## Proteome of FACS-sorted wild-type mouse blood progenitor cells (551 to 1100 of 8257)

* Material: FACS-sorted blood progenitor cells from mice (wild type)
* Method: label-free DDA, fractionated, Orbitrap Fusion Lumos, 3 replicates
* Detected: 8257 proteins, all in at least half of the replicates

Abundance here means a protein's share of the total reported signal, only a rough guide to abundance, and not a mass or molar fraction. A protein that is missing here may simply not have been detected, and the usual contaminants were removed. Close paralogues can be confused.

* Prkcsh [390 ppm]
* Dock2 [390 ppm]
* Msh2 [380 ppm]
* Bzw1 [380 ppm]
* Mtpn [380 ppm]
* Rpl36a [380 ppm]
* Eif3f [380 ppm]
* Snrpd2 [380 ppm]
* Psap [380 ppm]
* Erp29 [380 ppm]
* Cat [380 ppm]
* Vdac3 [380 ppm]
* Psmb6 [380 ppm]
* Snrnp70 [380 ppm]
* Psma3 [370 ppm]
* Suclg1 [370 ppm]
* Psme3 [370 ppm]
* Adsl [370 ppm]
* Ndufs1 [370 ppm]
* Cs [370 ppm]
* Ipo7 [370 ppm]
* Grb2 [370 ppm]
* Srsf2 [370 ppm]
* Rdx [370 ppm]
* Erh [370 ppm]
* Psmd3 [370 ppm]
* Mars1 [370 ppm]
* Huwe1 [370 ppm]
* Mtap [370 ppm]
* Zyx [370 ppm]
* Psmb1 [360 ppm]
* Api5 [360 ppm]
* Polr2a [360 ppm]
* Bclaf1 [360 ppm]
* Anp32b [360 ppm]
* Atp5pb [360 ppm]
* Snu13 [360 ppm]
* Psmb7 [360 ppm]
* Etfb [360 ppm]
* Nup98 [360 ppm]
* Idh1 [360 ppm]
* Nucb1 [360 ppm]
* Eif4g2 [360 ppm]
* Larp1 [360 ppm]
* Gsto1 [360 ppm]
* Septin2 [360 ppm]
* Mapk1 [360 ppm]
* Arpc4 [360 ppm]
* Ca2 [360 ppm]
* Nup214 [360 ppm]
* C1qbp [360 ppm]
* Gnb2 [350 ppm]
* Hdac1 [350 ppm]
* H1-4 [350 ppm]
* Mtrex [350 ppm]
* Eif1 [350 ppm]
* Rhoa/Rhoc [350 ppm]
* Farsa [350 ppm]
* Hk2 [350 ppm]
* Atp5pd [350 ppm]
* Ddx46 [350 ppm]
* Ddx6 [350 ppm]
* Gstp1/Gstp2 [350 ppm]
* Lyar [350 ppm]
* Ddx17 [350 ppm]
* Nup93 [350 ppm]
* Atp6v1b2 [340 ppm]
* S100a11 [340 ppm]
* Fkbp3 [340 ppm]
* Psma2 [340 ppm]
* Ppm1g [340 ppm]
* Psmb2 [340 ppm]
* Snrpa [340 ppm]
* Ube2n [340 ppm]
* Uqcrfs1 [340 ppm]
* Smarca4 [340 ppm]
* Prdx3 [340 ppm]
* Alyref [340 ppm]
* Adss2 [340 ppm]
* Acaca [340 ppm]
* Ptbp3 [340 ppm]
* Sarnp [340 ppm]
* Fam107b [340 ppm]
* Sae1 [340 ppm]
* Uchl5 [340 ppm]
* Bzw2 [330 ppm]
* Gmfg [330 ppm]
* Srsf6 [330 ppm]
* Srrt [330 ppm]
* Glod4 [330 ppm]
* Suclg2 [330 ppm]
* Ubap2l [330 ppm]
* Pfkl [330 ppm]
* Sec31a [330 ppm]
* Nat10 [330 ppm]
* Nans [330 ppm]
* Srsf7 [330 ppm]
* Psmd7 [330 ppm]
* Myl12b [330 ppm]
* Atp6v1a [330 ppm]
* Nedd4 [330 ppm]
* Acads [330 ppm]
* Ldhb [320 ppm]
* Psmd6 [320 ppm]
* Cdc42 [320 ppm]
* Eml4 [320 ppm]
* Elmo1 [320 ppm]
* Srp72 [320 ppm]
* Tnpo1 [320 ppm]
* Septin11 [320 ppm]
* Sf1 [320 ppm]
* Ckap5 [320 ppm]
* Sumo3 [320 ppm]
* Rab7a [320 ppm]
* Lbr [320 ppm]
* Ilf2 [320 ppm]
* Ddost [320 ppm]
* Pola1 [320 ppm]
* Nop2 [320 ppm]
* Slk [310 ppm]
* Gstm1 [310 ppm]
* Supt5h [310 ppm]
* Vrk1 [310 ppm]
* Aimp1 [310 ppm]
* Pold1 [310 ppm]
* Ccar2 [310 ppm]
* Usp14 [310 ppm]
* Acaa2 [310 ppm]
* Cbx5 [310 ppm]
* Rap1a [310 ppm]
* Nap1l4 [310 ppm]
* Galk1 [310 ppm]
* Sars1 [310 ppm]
* Eif3j1 [310 ppm]
* Atxn2l [310 ppm]
* Bin2 [310 ppm]
* U2af1 [310 ppm]
* Esd [310 ppm]
* Ddx18 [310 ppm]
* Actg1 [310 ppm]
* Oat [310 ppm]
* Usp7 [310 ppm]
* G3bp2 [310 ppm]
* Pgm1 [300 ppm]
* Sh3bgrl3 [300 ppm]
* Hsd17b4 [300 ppm]
* Bub3 [300 ppm]
* Wdr12 [300 ppm]
* Pafah1b1 [300 ppm]
* Polr2b [300 ppm]
* Stoml2 [300 ppm]
* Hmgn5 [300 ppm]
* Rad23b [300 ppm]
* Sf3a3 [300 ppm]
* Arhgap45 [300 ppm]
* Abcf2 [300 ppm]
* Ezr [300 ppm]
* Dnajc8 [300 ppm]
* Lap3 [300 ppm]
* Isyna1 [300 ppm]
* Ubtf [300 ppm]
* Trappc8 [300 ppm]
* Dkc1 [300 ppm]
* Dnaja2 [300 ppm]
* Elp1 [300 ppm]
* Atp5pf [290 ppm]
* Hadhb [290 ppm]
* Lrrfip1 [290 ppm]
* Kif5b [290 ppm]
* Ogt [290 ppm]
* Ube2l3 [290 ppm]
* Psip1 [290 ppm]
* Syk [290 ppm]
* Psmb3 [290 ppm]
* Rab11b/Rab11a [290 ppm]
* Snrpb [290 ppm]
* Abcf1 [290 ppm]
* Gtpbp4 [290 ppm]
* Prmt5 [290 ppm]
* Pgls [290 ppm]
* Cox4i1 [290 ppm]
* Tuba4a [290 ppm]
* Cluh [280 ppm]
* Prpf6 [280 ppm]
* Sun2 [280 ppm]
* Eif2a [280 ppm]
* Arhgef1 [280 ppm]
* Wars1 [280 ppm]
* Cdv3 [280 ppm]
* Fau [280 ppm]
* Ppat [280 ppm]
* Celf2 [280 ppm]
* Inpp5d [280 ppm]
* Psmd13 [280 ppm]
* Dlst [280 ppm]
* Manf [280 ppm]
* Cox5a [280 ppm]
* Lonp1 [280 ppm]
* Plrg1 [280 ppm]
* Ckap4 [270 ppm]
* Timm13 [270 ppm]
* Dld [270 ppm]
* Hcls1 [270 ppm]
* Cyrib [270 ppm]
* Coro7 [270 ppm]
* Pycard [270 ppm]
* Son [270 ppm]
* Rnf213 [270 ppm]
* Snrnp40 [270 ppm]
* Chordc1 [270 ppm]
* Smu1 [270 ppm]
* Slc3a2 [270 ppm]
* Erap1 [270 ppm]
* Nup205 [270 ppm]
* Thop1 [270 ppm]
* Agps [270 ppm]
* Dnm1l [270 ppm]
* Snrpa1 [270 ppm]
* Hars1 [260 ppm]
* Csrp1 [260 ppm]
* Rplp1 [260 ppm]
* Aifm1 [260 ppm]
* Rab1a [260 ppm]
* Sod1 [260 ppm]
* Wdr43 [260 ppm]
* Mdn1 [260 ppm]
* Atxn10 [260 ppm]
* Ppp2ca [260 ppm]
* Ncapd2 [260 ppm]
* Nherf1 [260 ppm]
* Rnpep [260 ppm]
* Rps24 [260 ppm]
* Acot7 [250 ppm]
* Hspa14 [250 ppm]
* Mtco2 [250 ppm]
* Dock8 [250 ppm]
* Naa50 [250 ppm]
* Uba6 [250 ppm]
* Ap2b1 [250 ppm]
* Myo18a [250 ppm]
* Ranbp3 [250 ppm]
* Glg1 [250 ppm]
* Mapk14 [250 ppm]
* Sugt1 [250 ppm]
* Ubap2 [250 ppm]
* Tra2b [250 ppm]
* Hmgb3 [250 ppm]
* Anp32e [250 ppm]
* Rpl38 [250 ppm]
* Cdk6 [250 ppm]
* Myo1g [250 ppm]
* Dnajc2 [250 ppm]
* Srp68 [250 ppm]
* Cnot1 [250 ppm]
* Tcea1 [250 ppm]
* Fkbp1a [240 ppm]
* Lmnb2 [240 ppm]
* Cops4 [240 ppm]
* Txnrd1 [240 ppm]
* Prpf31 [240 ppm]
* Ctps1 [240 ppm]
* Lasp1 [240 ppm]
* Ybx3 [240 ppm]
* Edc4 [240 ppm]
* Hmga2 [240 ppm]
* Pygl [240 ppm]
* Csnk2a1 [240 ppm]
* Heatr1 [240 ppm]
* Dcps [240 ppm]
* Idh3b [240 ppm]
* Arid1a [240 ppm]
* Ddx39a [240 ppm]
* Gm20431 [240 ppm]
* Cox5b [240 ppm]
* Psme2 [240 ppm]
* Utp20 [240 ppm]
* Dnm2 [240 ppm]
* Raver1 [240 ppm]
* Sympk [240 ppm]
* Dbnl [240 ppm]
* Wdhd1 [240 ppm]
* Prpf40a [240 ppm]
* Gemin5 [240 ppm]
* RTRAF [240 ppm]
* Erp44 [240 ppm]
* Dnajc7 [240 ppm]
* Pdhb [240 ppm]
* Wbp11 [240 ppm]
* Dis3 [240 ppm]
* Casp3 [240 ppm]
* Baz1a [240 ppm]
* Hk1 [240 ppm]
* Gnl3 [230 ppm]
* Coro1c [230 ppm]
* Clint1 [230 ppm]
* Rrp12 [230 ppm]
* Ptprc [230 ppm]
* Atad3a [230 ppm]
* Otub1 [230 ppm]
* Ndufa4 [230 ppm]
* Mbnl1 [230 ppm]
* Stxbp2 [230 ppm]
* Snx5 [230 ppm]
* Nup50 [230 ppm]
* Pdap1 [230 ppm]
* Jpt2 [230 ppm]
* Tbl3 [230 ppm]
* Bcap31 [230 ppm]
* Hnrnpul1 [230 ppm]
* Atrx [230 ppm]
* Rbm3 [230 ppm]
* Fscn1 [230 ppm]
* Swap70 [230 ppm]
* Nudt5 [230 ppm]
* Birc6 [230 ppm]
* Pdha1 [230 ppm]
* Eloc [230 ppm]
* Qdpr [230 ppm]
* Ndufa8 [230 ppm]
* Fmnl1 [230 ppm]
* Dctn1 [230 ppm]
* Sh3bp1 [230 ppm]
* Nup153 [230 ppm]
* Map4 [230 ppm]
* Rbm25 [230 ppm]
* Dazap1 [230 ppm]
* Acat2 [230 ppm]
* Psmb4 [230 ppm]
* Hat1 [220 ppm]
* Pes1 [220 ppm]
* Tomm34 [220 ppm]
* Cmpk1 [220 ppm]
* Tmod3 [220 ppm]
* Smarce1 [220 ppm]
* Stk26 [220 ppm]
* Aimp2 [220 ppm]
* Rcc1 [220 ppm]
* Snx2 [220 ppm]
* Rbm14 [220 ppm]
* Sdhb [220 ppm]
* Stat5a [220 ppm]
* Plaa [220 ppm]
* U2surp [220 ppm]
* Ptpa [220 ppm]
* Acadl [220 ppm]
* Eif3k [220 ppm]
* Lgals9 [220 ppm]
* Mlec [220 ppm]
* Psmb8 [220 ppm]
* Ubr4 [220 ppm]
* Dynll1 [220 ppm]
* Tcerg1 [220 ppm]
* Btk [220 ppm]
* Cul4b [220 ppm]
* Hnrnpdl [220 ppm]
* Atp5if1 [220 ppm]
* Uchl3/Uchl4 [220 ppm]
* Map2k1 [220 ppm]
* Atp5f1d [220 ppm]
* Cox6c [220 ppm]
* Supt6h [220 ppm]
* Nsf [220 ppm]
* Ktn1 [220 ppm]
* Hells [220 ppm]
* Nars1 [220 ppm]
* Adnp [220 ppm]
* Rfc2 [220 ppm]
* H2bc4/H2bc9/H2bc14 [210 ppm]
* Zc3h15 [210 ppm]
* Hnrnpll [210 ppm]
* Ddx42 [210 ppm]
* Psmd4 [210 ppm]
* Vav1 [210 ppm]
* Hmga1 [210 ppm]
* Safb2 [210 ppm]
* Xrn2 [210 ppm]
* Nmt1 [210 ppm]
* Echs1 [210 ppm]
* Nup133 [210 ppm]
* Snrpb2 [210 ppm]
* Snrpf [210 ppm]
* Ythdf2 [210 ppm]
* Cd47 [210 ppm]
* Fdps [210 ppm]
* Txlna [210 ppm]
* Pds5b [210 ppm]
* Slc25a4 [210 ppm]
* Ncf2 [210 ppm]
* Itgb1 [210 ppm]
* Srrm1 [210 ppm]
* Cul1 [210 ppm]
* Lrrc47 [210 ppm]
* Ahctf1 [210 ppm]
* Ero1a [210 ppm]
* Snw1 [200 ppm]
* Mtdh [200 ppm]
* Dnttip2 [200 ppm]
* Pycr2 [200 ppm]
* Adss1 [200 ppm]
* Actl6a [200 ppm]
* Psmb5 [200 ppm]
* Ncapg [200 ppm]
* Kif4 [200 ppm]
* Cndp2 [200 ppm]
* Ppp1r35 [200 ppm]
* Tomm70 [200 ppm]
* Lsp1 [200 ppm]
* Tmed10 [200 ppm]
* Rad50 [200 ppm]
* Mrpl12 [200 ppm]
* Glo1 [200 ppm]
* Drg1 [200 ppm]
* Psmd14 [200 ppm]
* Sf3a2 [200 ppm]
* Impa1 [200 ppm]
* Rcsd1 [200 ppm]
* Il16 [200 ppm]
* Dnmt3a [200 ppm]
* Npepps [200 ppm]
* Mogs [200 ppm]
* Dpysl2 [200 ppm]
* Dhfr [200 ppm]
* Pum3 [200 ppm]
* Edf1 [200 ppm]
* Kpna3 [200 ppm]
* Rpia [200 ppm]
* Ctsd [200 ppm]
* Cpsf6 [190 ppm]
* Arhgef6 [190 ppm]
* Atp1b3 [190 ppm]
* Eif6 [190 ppm]
* Lman1 [190 ppm]
* Dbi [190 ppm]
* Ncf1 [190 ppm]
* Pdcd5 [190 ppm]
* Srp54 [190 ppm]
* FAM120A [190 ppm]
* Txndc5 [190 ppm]
* Dock10 [190 ppm]
* Arpc5 [190 ppm]
* Csnk2b [190 ppm]
* Eif4e [190 ppm]
* Sart1 [190 ppm]
* Dlat [190 ppm]
* Dpy30 [190 ppm]
* Napa [190 ppm]
* Acad9 [190 ppm]
* Efhd2 [190 ppm]
* Sfxn1 [190 ppm]
* Sec23b [190 ppm]
* Yy1 [190 ppm]
* Sucla2 [190 ppm]
* Wdr36 [190 ppm]
* Smarcc2 [190 ppm]
* Elob [190 ppm]
* Grpel1 [190 ppm]
* Fxr1 [190 ppm]
* Rps29 [190 ppm]
* Pdcd4 [190 ppm]
* Trmt2a [190 ppm]
* Ostf1 [190 ppm]
* Diaph1 [190 ppm]
* Rrp1b [190 ppm]
* Mri1 [190 ppm]
* Ndufv1 [190 ppm]
* Actr1a [180 ppm]
* Ptrh2 [180 ppm]
* Ppp2r2a [180 ppm]
* Nup62 [180 ppm]
* Ap2a1 [180 ppm]
* Rif1 [180 ppm]
* Pycr3 [180 ppm]
* Pbrm1 [180 ppm]
* Cops2 [180 ppm]
* Rae1 [180 ppm]
* Tes [180 ppm]
* Adk [180 ppm]
* Ppp1r7 [180 ppm]
* Kdm1a [180 ppm]
* Ddx23 [180 ppm]
* Ftsj3 [180 ppm]
* Ube2d2/Ube2d3 [180 ppm]
* Nvl [180 ppm]
* Dnajc9 [180 ppm]
* Myo1f [180 ppm]
* Kdm3b [180 ppm]
* Cox6b1 [180 ppm]
* Cdk2 [180 ppm]
* Nme1 [180 ppm]
* Tsn [180 ppm]
* Capg [180 ppm]
* Prrc2a [180 ppm]
* Znf638 [180 ppm]
* Nrdc [180 ppm]
* Selenbp1/Selenbp2 [180 ppm]
* Pus7 [180 ppm]
* Flii [180 ppm]
* Pfdn2 [180 ppm]
* Sf3b5 [180 ppm]
* Sart3 [170 ppm]
* Rab14 [170 ppm]
* Exosc10 [170 ppm]
* Tfrc [170 ppm]
* Smarcd2 [170 ppm]
* Rprd1b [170 ppm]
* Srpk1 [170 ppm]
* Stk4 [170 ppm]
* Sap18b [170 ppm]
* Aprt [170 ppm]
* Cul3 [170 ppm]
* Abracl [170 ppm]
* Hectd1 [170 ppm]
* Npm3 [170 ppm]
* Calu [170 ppm]
* Snrpe [170 ppm]
* Eif1ax [170 ppm]
* Utp14a [170 ppm]
* Limd2 [170 ppm]
* Aqr [170 ppm]
* Ddx27 [170 ppm]
* Anxa5 [170 ppm]
* Usp15 [170 ppm]
* Gm20425 [170 ppm]
* Ube2i [170 ppm]
* Oxct1 [170 ppm]
* Letm1 [170 ppm]
* Kxd1 [170 ppm]
* Ndufa10 [170 ppm]
* Vps29 [170 ppm]
* Hadh [170 ppm]
* Rfc5 [170 ppm]
* Vps4b [170 ppm]
* Psmd5 [170 ppm]
* Emb [170 ppm]
* Cdk4 [170 ppm]
* Arid3a [170 ppm]
* Mat2b [170 ppm]
* Rfc3 [170 ppm]
* Wdr5 [170 ppm]
* Timm44 [170 ppm]
* Bop1 [170 ppm]
* Card11 [170 ppm]
* Coro1b [170 ppm]
* Usp39 [170 ppm]
* Man2b1 [170 ppm]
* Znf207 [170 ppm]
* Ccar1 [170 ppm]
* Nup107 [170 ppm]
* Sec23ip [170 ppm]
* Elac2 [170 ppm]